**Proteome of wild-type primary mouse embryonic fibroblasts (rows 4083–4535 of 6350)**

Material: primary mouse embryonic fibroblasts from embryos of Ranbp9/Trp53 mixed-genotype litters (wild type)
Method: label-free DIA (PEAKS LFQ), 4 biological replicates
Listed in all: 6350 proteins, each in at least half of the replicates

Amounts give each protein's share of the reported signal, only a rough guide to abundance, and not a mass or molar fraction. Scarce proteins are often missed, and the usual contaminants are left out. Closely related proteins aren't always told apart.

gene	abundance (ppm)	found in
Fnbp1	33	4/4
Ubp1	33	4/4
Zftraf1	33	4/4
Hsdl1	33	4/4
Cog8	33	4/4
Wdr48	33	4/4
Junb	33	4/4
Prmt3	33	4/4
Gfer	33	4/4
Raph1	33	4/4
Ltbp3	33	4/4
Dtymk	33	4/4
Ube2e3	33	4/4
Inpp5a	33	4/4
Lias	33	4/4
Spin1	33	4/4
Heatr5b	33	4/4
Arhgap29	33	4/4
Snf8	33	4/4
Amotl2	33	4/4
Cdc42ep3	33	4/4
Serpinb9b	33	4/4
Phf6	33	4/4
Wwp1	33	4/4
Scrn1	33	4/4
Psmg3	33	4/4
Pdcd2	33	4/4
Tefm	33	4/4
Kin	33	4/4
Trappc5	33	4/4
Map2k2	33	4/4
Wdhd1	33	4/4
Ptdss2	33	4/4
Phf14	33	4/4
Tcf25	33	4/4
Crbn	33	4/4
Mgll	33	4/4
Slc5a3	33	4/4
Or11q2	33	4/4
G6pc3	33	4/4
Plxnc1	33	4/4
Polr1f	33	4/4
Gid8	33	4/4
Ngdn	33	4/4
Tars3	33	4/4
Abcb4	33	4/4
Ttc27	32	4/4
Rab38	32	4/4
Chaf1b	32	4/4
Pbk	32	4/4
Trappc2	32	4/4
Ensa	32	4/4
Med23	32	4/4
Bmp2k	32	4/4
Ftsj1	32	4/4
Tacc3	32	4/4
Antxr2	32	4/4
Polr2d	32	4/4
Rnf157	32	4/4
Nek6	32	4/4
Trappc11	32	4/4
Tusc3	32	4/4
Akt2	32	4/4
Nfic	32	4/4
Clybl	32	4/4
Itga7	32	4/4
Rbm6	32	4/4
Ivns1abp	32	4/4
Ascc1	32	4/4
Mettl16	32	4/4
Rrp1b	32	4/4
Grb14	32	4/4
Nmt2	32	4/4
Gmfg	32	4/4
Zfp36l2	32	4/4
Iqsec1	32	4/4
Wac	32	4/4
Glrx	32	4/4
Atg5	32	4/4
Sdr9c7	32	4/4
Tle3	32	4/4
Srgap2	32	4/4
Cdk2ap1	32	4/4
Plekha5	32	4/4
Mta3	32	4/4
Fadd	32	4/4
Ddx28	32	4/4
B4galt7	32	4/4
P2rx4	32	4/4
Grb7	32	4/4
Aif1l	32	4/4
Ctc1	32	4/4
Pcbd2	32	4/4
Znfx1	32	4/4
Coch	32	4/4
Pars2	32	4/4
Naa11	32	4/4
Dipk2a	32	4/4
Scyl2	32	4/4
Chst7	32	4/4
Selenoo	32	4/4
Farp2	32	4/4
Mpi	32	4/4
Man1b1	32	4/4
Plcg1	32	4/4
Fryl	32	4/4
Phf2	32	4/4
Uqcc2	32	4/4
Eif1ad19	32	4/4
Rsl24d1	32	4/4
Cog3	32	4/4
Mrpl32	32	4/4
Trmu	32	4/4
Cc2d1b	32	4/4
Kif1b	32	4/4
Utp14b	32	4/4
Tbc1d9b	32	4/4
Slc4a7	32	4/4
Uri1	32	4/4
Micos13	32	4/4
Mrpl47	32	4/4
Ca5b	32	4/4
Creld1	31	4/4
Smg7	31	4/4
Pin4	31	4/4
Nsmce3	31	4/4
Dido1	31	4/4
Ptpmt1	31	4/4
Ppat	31	4/4
Ptdss1	31	4/4
Paat	31	4/4
Leng8	31	4/4
Pnpla6	31	4/4
Ctif	31	4/4
Pxn	31	4/4
Runx2	31	4/4
Gpt2	31	4/4
Eml2	31	4/4
Dhx33	31	4/4
Gtf3c2	31	4/4
Gtf2ird2	31	4/4
Bola1	31	4/4
Rnf25	31	4/4
Parp4	31	4/4
Ntpcr	31	4/4
Mtmr6	31	4/4
Usp48	31	4/4
Wapl	31	4/4
Slco4a1	31	4/4
Pex19	31	4/4
Tmem161a	31	4/4
Taf9	31	4/4
Stambp	31	4/4
Slu7	31	4/4
Ocrl	31	4/4
Sipa1l1	31	4/4
Ints10	31	4/4
Uprt	31	4/4
Tspan13	31	4/4
Ddx49	31	4/4
Snx24	31	4/4
Mcub	31	4/4
Noa1	31	4/4
Mapkapk3	31	4/4
Dguok	31	4/4
Dnajb2	31	4/4
Msi2	31	4/4
Llph	31	4/4
Oxr1	31	4/4
Fut8	31	4/4
Dlgap4	31	4/4
Unc5c	31	4/4
Polr2i	31	4/4
Mfsd5	31	4/4
Mapre2	31	4/4
Dyrk1a	31	4/4
Ankhd1	31	4/4
Cdc34b	31	4/4
Commd4	31	4/4
Arhgap31	31	4/4
Naa30	30	4/4
Lum	30	4/4
Large1	30	4/4
Hgh1	30	4/4
Man2c1	30	4/4
Abcf3	30	4/4
Stx18	30	4/4
Wdr45b	30	4/4
BC035947	30	4/4
Riox2	30	4/4
Ttc5	30	4/4
Ankrd52	30	4/4
Ube2q2	30	4/4
Ints14	30	4/4
Pmm1	30	4/4
Ttyh3	30	4/4
Pam16	30	4/4
AY358078	30	4/4
Bnip2	30	4/4
Tmem147	30	4/4
Myo5c	30	4/4
Ttpal	30	4/4
Commd10	30	4/4
Tut7	30	4/4
Rap2a	30	4/4
L2hgdh	30	4/4
Nudt3	30	4/4
Hpf1	30	4/4
Sh3pxd2b	30	4/4
Coq4	30	4/4
Kri1	30	4/4
Slain2	30	4/4
Arfgef1	30	4/4
Atp13a3	30	4/4
Tmem19	30	4/4
Sipa1l3	30	4/4
Raf1	30	4/4
Ctcf	30	4/4
Gpr176	30	4/4
Zswim8	30	4/4
Cpsf4	30	4/4
Mob2	30	4/4
Tbc1d10a	30	4/4
Mki67	30	4/4
Galm	30	4/4
Lancl1	30	4/4
Chd6	30	4/4
Q3U6N9	30	4/4
Galc	30	4/4
Tspo	30	4/4
Ift25	30	4/4
Wars2	30	4/4
Sik3	30	4/4
Eri1	30	4/4
Chaf1a	30	4/4
Bptf	30	4/4
Tprkb	30	4/4
Iah1	30	4/4
Rb1cc1	30	4/4
Apaf1	30	4/4
Galk2	30	4/4
Acox3	30	4/4
Ubl7	30	4/4
Tmem205	30	4/4
Gstm7	30	4/4
Itga1	30	4/4
Lancl2	30	4/4
Numb	30	4/4
Tgoln1	30	4/4
Surf1	30	4/4
Slc30a5	29	4/4
Maea	29	4/4
Mark2	29	4/4
Rbm7	29	4/4
Slc15a4	29	4/4
Mink1	29	4/4
Phf23	29	4/4
F2r	29	4/4
Med16	29	4/4
Pcdhb8	29	4/4
Mapk13	29	4/4
Virma	29	4/4
Trim32	29	4/4
Tapbp	29	4/4
Rdh10	29	4/4
Cebpzos	29	4/4
Itga6	29	4/4
Map3k7	29	4/4
Stx2	29	4/4
Fundc2b	29	4/4
Med15	29	4/4
Arih2	29	4/4
Yes1	29	4/4
Tmem41b	29	4/4
Wnt5a	29	4/4
Sorbs2	29	4/4
Med24	29	4/4
Cgref1	29	4/4
Polr3e	29	4/4
Chm	29	4/4
Top3b	29	4/4
Septin6	29	4/4
Dph5	29	4/4
Cpq	29	4/4
Rufy1	29	4/4
Myo3b	29	4/4
Nfatc1	29	4/4
Spen	29	4/4
Stag1	29	4/4
Ube2a	29	4/4
Carmil1	29	4/4
Rbp1	29	4/4
Tmem181a	29	4/4
Homer3	29	4/4
Trmt10a	29	4/4
Gnpat	29	4/4
Nt5c3a	29	4/4
Smg8	29	4/4
Pde6d	29	4/4
Acsl1	29	4/4
Mcl1	29	4/4
Sike1	29	4/4
Slc39a10	29	4/4
Tdrd3	29	4/4
Kidins220	29	4/4
Kdm3b	29	4/4
Mtatp6	29	4/4
Rassf1	29	4/4
Ubqln4	29	4/4
Nudcd3	29	4/4
Ppp3cb	29	4/4
Opa3	29	4/4
Nfx1	29	4/4
Setd2	29	4/4
Tmem167b	29	4/4
Aven	29	4/4
Dhx37	29	4/4
Lrrc57	29	4/4
Trappc12	29	4/4
Hsdl2	29	4/4
Adam17	29	4/4
Cnp	29	4/4
Riox1	29	4/4
Nr3c1	28	4/4
Coa7	28	4/4
Ints7	28	4/4
Mapk8ip3	28	4/4
Atxn1	28	4/4
Med8	28	4/4
Plin2	28	4/4
Stat2	28	4/4
Sparcl1	28	4/4
Mrpl17	28	4/4
Ero1b	28	4/4
Wbp4	28	4/4
Vps4a	28	4/4
Nit1	28	4/4
Zwint	28	4/4
Sumo2	28	4/4
Agpat5	28	4/4
Odr4	28	4/4
Oas1a	28	4/4
Pabpc6	28	3/4
Ate1	28	4/4
Ckap2	28	4/4
Kif15	28	4/4
Znf281	28	4/4
Slc66a3	28	4/4
Atf7ip	28	4/4
Rbsn	28	4/4
Med19	28	4/4
Cnot11	28	4/4
Gsdmd	28	4/4
Sec11c	28	4/4
Cbr2	28	4/4
Eif1ad11	28	4/4
Mrtfa	28	4/4
Tubgcp2	28	4/4
Fcf1	28	4/4
Bad	28	4/4
Gemin4	28	4/4
Cfap36	28	4/4
Aldh3a1	28	4/4
Gramd4	28	4/4
Ubxn6	28	4/4
Lcmt1	28	4/4
Psen2	28	4/4
Elp6	28	4/4
Heatr6	28	4/4
Exoc6b	28	4/4
Reps1	28	4/4
Fam8a1	28	4/4
Pde4dip	28	4/4
Chek1	28	4/4
Ccdc137	28	4/4
Rint1	28	4/4
Myd88	28	4/4
Ppp1r21	28	4/4
Zeb1	28	4/4
Fam120c	28	4/4
Zdhhc5	28	4/4
Bcl10	28	4/4
Nadk2	28	4/4
Wdr7	28	4/4
Rpp40	28	4/4
Gcc1	28	4/4
Coq9	28	4/4
Tmem259	28	4/4
Lyn	28	4/4
Polr3a	28	4/4
Haus3	28	4/4
Ntan1	28	4/4
Wdr44	28	4/4
Dmap1	28	4/4
Prdm1	28	4/4
Sfn	28	4/4
Med10	28	4/4
Rida	28	4/4
Kctd12b	28	4/4
Tp53rkb	27	4/4
Ly75	27	4/4
Zmat2	27	4/4
Notch2	27	4/4
Gas1	27	4/4
Stx17	27	4/4
Vps41	27	4/4
Rnf7	27	4/4
Rnf114	27	4/4
Tmcc3	27	4/4
Kank3	27	4/4
Stk38	27	4/4
Kiaa1671	27	4/4
Srd5a3	27	4/4
Smoc2	27	4/4
Il10rb	27	4/4
Lgalsl	27	4/4
Mepce	27	4/4
Thada	27	4/4
Fbxo4	27	4/4
Znhit6	27	4/4
H1-3	27	4/4
Smad2	27	4/4
Prkcq	27	4/4
Serinc3	27	4/4
Rabggtb	27	4/4
Pak1	27	4/4
Nf2	27	4/4
Vrk2	27	4/4
Dab2ip	27	4/4
Dlg3	27	4/4
Dnaaf10	27	4/4
Mcm3ap	27	4/4
Ankrd28	27	4/4
Sh3pxd2a	27	4/4
Clca3a1	27	4/4
Prpsap2	27	4/4
Tacc2	27	4/4
Foxp3	27	4/4
Abitram	27	4/4
Jun	27	4/4
Desi1	27	4/4
Atad2	27	4/4
Chmp2b	27	4/4
Keap1	27	4/4
Hmmr	27	4/4
Clca3a2	27	4/4
Acbd6	27	4/4
Trip4	27	4/4
Wtap	27	4/4
Camsap2	27	4/4
Nedd4l	27	4/4
Taok1	27	4/4
Stard13	27	4/4